CG2107 Carnitine palmitoyltransferase 2, Drosophila melanogaster

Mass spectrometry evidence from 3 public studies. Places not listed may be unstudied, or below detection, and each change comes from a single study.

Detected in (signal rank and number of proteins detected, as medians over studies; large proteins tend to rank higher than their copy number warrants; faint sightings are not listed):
- head: #1200 of 5300 (1 study)
- whole body: #1000 of 3100 (1 study)
- male accessory gland: #980 of 1500 (1 study)
- female reproductive tract: #1000 of 1700 (1 study)